# Phospholipids and sphingomyelins in blood plasma of people at high risk of type 1 diabetes

Blood plasma was taken from people judged at high risk of developing type 1 diabetes, meaning they carry islet autoantibodies and are monitored by oral glucose tolerance tests. Lipids were extracted with methyl tert-butyl ether and profiled by reversed-phase liquid chromatography with tandem mass spectrometry in positive ion mode. Type 1 diabetes is an autoimmune disease in which immune cells destroy the insulin-producing beta cells of the pancreas, and lipid changes in blood have been proposed as early warning signs.

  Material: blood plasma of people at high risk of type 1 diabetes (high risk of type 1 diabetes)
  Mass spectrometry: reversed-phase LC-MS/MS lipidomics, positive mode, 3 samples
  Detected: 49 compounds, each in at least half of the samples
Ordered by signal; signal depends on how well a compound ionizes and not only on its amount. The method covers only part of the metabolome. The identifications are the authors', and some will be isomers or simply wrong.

| rank | metabolite |
| --- | --- |
| 1 | PC 34:2 |
| 2 | PC 36:3 |
| 3 | PC 36:2 |
| 4 | PC 38:3 |
| 5 | PC 34:1 |
| 6 | PC 36:4 |
| 7 | PC 38:4 |
| 8 | SM 34:1;O2 |
| 9 | PC 36:1 |
| 10 | PC 38:6 |
| 11 | SM 42:2;O2 |
| 12 | SM 40:1;O2 |
| 13 | PC 38:5 |
| 14 | PC 16:0/18:2 |
| 15 | LPC 16:0 |
| 16 | SM 42:3;O2 |
| 17 | PC 32:0 |
| 18 | PC 16:0/18:1 |
| 19 | PC 40:6 |
| 20 | PC 32:1 |
| 21 | PC 16:0/20:4 |
| 22 | PC 18:0/20:4 |
| 23 | LPC 18:2 |
| 24 | LPC 18:1 |
| 25 | PC 16:0/20:3 |
| 26 | PC 18:0/18:1 |
| 27 | PI 18:0_20:4 |
| 28 | PC 18:0/20:3 |
| 29 | PC 18:0/18:2 |
| 30 | SM 22:0;O2/18:1 |
| 31 | PC 16:0/22:6 |
| 32 | PC 18:2/18:2 |
| 33 | PE P-18:0_20:4 |
| 34 | PC 18:1/20:4 |
| 35 | SM 42:1;O2 |
| 36 | SM 22:1;O2/18:1 |
| 37 | PC 18:0/22:6 |
| 38 | PE 18:0/20:4 |
| 39 | SM 41:1;O2 |
| 40 | PC P-18:0_20:4 |
| 41 | PC 16:0/16:0 |
| 42 | PC O-16:0_20:4 |
| 43 | PE P-16:0_20:4 |
| 44 | PC 16:0/22:5 |
| 45 | PE P-38:5 |
| 46 | PC O-16:0/20:4 |
| 47 | PC 16:0/16:1 |
| 48 | PS 18:0_20:4 |
| 49 | PE 18:0/18:2 |

Phosphatidylcholines dominate, led by PC 34:2 and PC 36:3; PC 34:2 most likely carries palmitate paired with linoleate, as is typical of the phospholipids on plasma lipoproteins. SM 34:1;O2 is the leading sphingomyelin, and LPC 16:0 is the main lysophospholipid.